== Ppp1r10 (Serine/threonine-protein phosphatase 1 regulatory subunit 10) in Rattus norvegicus ==

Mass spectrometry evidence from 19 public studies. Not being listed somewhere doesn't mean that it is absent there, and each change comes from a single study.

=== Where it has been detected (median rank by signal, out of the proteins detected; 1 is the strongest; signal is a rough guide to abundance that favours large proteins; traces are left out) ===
* R28 cells  #590 of 4200 (1 study)
* bone marrow mesenchymal stromal cells  #1600 of 7300 (1 study)
* INS-1 832/13 cells  #1200 of 3200 (1 study)
* INS-1 cells  #1800 of 5000 (1 study)
* atrial cardiomyocytes  #2000 of 4400 (1 study)
* heart primordium  #2800 of 7200 (1 study)
* neurointermediate lobe of pituitary  #3000 of 7400 (2 studies, 2700 to 3300)
* INS-1E cells  #3800 of 10000 (1 study)
* prostate  #2400 of 3900 (1 study)
* primitive heart tube  #3300 of 7100 (1 study)
* astrocytes  #2400 of 3700 (1 study)
* cardiomyocytes  #3100 of 5500 (1 study)
* cultured neuronal cells  #3400 of 6300 (1 study)
* NR8383 cells  #3400 of 6000 (1 study)
* heart  #4100 of 6700 (1 study)
* kidney  #4600 of 7600 (2 studies, 3800 to 5400)

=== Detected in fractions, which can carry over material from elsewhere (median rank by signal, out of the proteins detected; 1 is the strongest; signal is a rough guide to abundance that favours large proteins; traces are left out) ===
* INS-1E cells, membranes  #1900 of 9300 (1 study)
* INS-1E cells, nucleus  #2200 of 9300 (1 study)

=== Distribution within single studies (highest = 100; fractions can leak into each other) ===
* fractions of INS-1E cells: nucleus 100, membranes 98, whole 37, cytoplasm 13

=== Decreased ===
* 3 days of differentiation vs undifferentiated myoblasts — membrane-enriched fraction of rat L6 myoblast cell line differentiated into myotubes — 1.3× (n=3)
* 7-day myotubes vs undifferentiated myoblasts — membrane-enriched fraction of rat L6 myoblast cell line differentiated into myotubes — 1.6× (n=3)

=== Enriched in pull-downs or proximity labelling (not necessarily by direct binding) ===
* Cypher-BioID2 pull-down vs BioID2 alone — streptavidin pull-downs of biotinylated proteins from neonatal rat ventricular cardiomyocytes expressing BioID2 — 27× (n=3)

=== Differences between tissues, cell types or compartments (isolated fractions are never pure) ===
* cytoplasm vs total lysate — Rattus norvegicus INS-1E cells — 4.1× lower (n=3)
* membrane fraction vs total lysate — Rattus norvegicus INS-1E cells — 2.1× higher (n=3)
* nucleus vs total lysate — Rattus norvegicus INS-1E cells — 2.4× higher (n=3)